Protein LURP-one-related 15 (At5g01750), Arabidopsis thaliana [Q9LZX1]

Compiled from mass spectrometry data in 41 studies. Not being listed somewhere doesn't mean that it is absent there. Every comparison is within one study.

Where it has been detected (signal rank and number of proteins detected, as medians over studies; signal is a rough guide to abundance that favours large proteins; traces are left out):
leaf trichomes — no. 500 of 940 (1 study)
leaf epidermis — no. 1100 of 3700 (1 study)
leaf epidermis (Arabidopsis thaliana with Fusarium graminearum) — no. 1100 of 3600 (1 study)
root — no. 1500 of 6600 (5 studies, 690 to 4200)
rosette — no. 1200 of 3800 (3 studies, 870 to 1400)
leaf — no. 1200 of 3200 (6 studies, 730 to 2000)
seedling — no. 1300 of 3800 (15 studies, middle half 990 to 1900)
shoot — no. 1500 of 4100 (4 studies, 660 to 1800)
whole plant — no. 1700 of 4600 (5 studies, 680 to 4500)
seed — no. 2800 of 7800 (1 study)

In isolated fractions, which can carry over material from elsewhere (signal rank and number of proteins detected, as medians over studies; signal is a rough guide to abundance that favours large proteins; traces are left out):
leaf, membranes — no. 630 of 2600 (1 study)
leaf, thylakoid membranes — no. 580 of 2000 (1 study)

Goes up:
10 mM KNO3 vs 1 mM KNO3, in Col-0 wild type, in roots of 11-day-old Arabidopsis thaliana seedlings: 1.6-fold (n=4)
Cvi-0 vs Col-0, imbibed seeds, monosomal fraction, in seeds of Arabidopsis thaliana accession Cvi-0 vs seeds of Arabidopsis thaliana accession Col-0: 3.7-fold (n=3)
Cvi-0 vs Col-0, imbibed seeds, polysomal fraction, in seeds of Arabidopsis thaliana accession Cvi-0 vs seeds of Arabidopsis thaliana accession Col-0: 5.4-fold (n=3)
72 h white light vs 0 h (etiolated), in whole seedlings of Arabidopsis thaliana Col-0 grown 3 days in the dark: 6.5-fold (n=3)
lincomycin vs untreated, in Col-0, in 6-day-old Arabidopsis thaliana Col-0 seedlings: 2.3-fold (n=3)
carbon starvation vs control with carbon, in atg7 knockout, in Arabidopsis thaliana plants: 1.5-fold (n=4)

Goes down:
proUBQ10::sfGFP-MfnG (OMY-producing) vs wild type, in roots of 14-day-old Arabidopsis thaliana seedlings grown on MS Gelzan plates: 2.1-fold (n=3)
150 mM NaCl for 2 days vs untreated, in Col-0, in seedlings of Arabidopsis thaliana Col-0: 2.1-fold (n=3)
nitrogen starvation vs control with nitrogen, in Arabidopsis thaliana Col-0 plants: 2.1-fold (n=4)

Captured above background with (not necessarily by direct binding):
TurboID-ROP6 pull-down vs TurboID-YFP alone, both mock-treated, in streptavidin pull-downs from 7-day-old Arabidopsis thaliana seedlings expressing TurboID-Venus-ROP6 vs streptavidin pull-downs from 7-day-old Arabidopsis thaliana seedlings expressing TurboID-YFP: quantified only in ROP6 mock (n=3)